Title: PDIA6 – Protein disulfide isomerase family A member 6, Chlorocebus sabaeus

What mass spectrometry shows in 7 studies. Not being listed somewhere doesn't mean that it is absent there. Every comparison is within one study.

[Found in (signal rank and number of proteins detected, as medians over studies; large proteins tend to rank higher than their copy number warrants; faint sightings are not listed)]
  COS-7 cells	rank 120 of 7900 (1 study)
  Vero E6 cells (Chlorocebus sabaeus with Severe acute respiratory syndrome coronavirus 2)	rank 76 of 2900 (6 studies, 40 to 970)
  Vero E6 cells	rank 600 of 5100 (2 studies, 470 to 740)